hyou1 – Hypoxia up-regulated protein 1, Danio rerio [Q7ZUW2]

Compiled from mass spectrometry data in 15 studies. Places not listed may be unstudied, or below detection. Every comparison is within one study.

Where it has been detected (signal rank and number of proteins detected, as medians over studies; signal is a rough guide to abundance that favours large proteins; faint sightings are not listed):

  retina: no. 150 of 1300 (1 study)
  PAC2 cells: no. 380 of 6400 (1 study)
  liver: no. 450 of 5200 (1 study)
  sperm: no. 460 of 4700 (1 study)
  larva: no. 420 of 3500 (2 studies, 150 to 680)
  gut: no. 170 of 480 (1 study)
  brain: no. 240 of 800 (1 study)
  embryo: no. 670 of 4600 (2 studies, 640 to 700)
  atrium: no. 740 of 5300 (1 study)
  ventricle: no. 840 of 5000 (1 study)
  larval trunk: no. 1100 of 5700 (1 study)
  endothelial cells: no. 700 of 2000 (1 study)
  testis: no. 530 of 1100 (1 study)
  eye: no. 1800 of 2700 (1 study)

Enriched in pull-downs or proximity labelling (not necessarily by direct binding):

  BONCAT (DBCO-agarose click) pull-downs from whole zebrafish larvae; AHA-labeled (4 mM, 48 h) vs unlabeled control: 6.9x (n=3)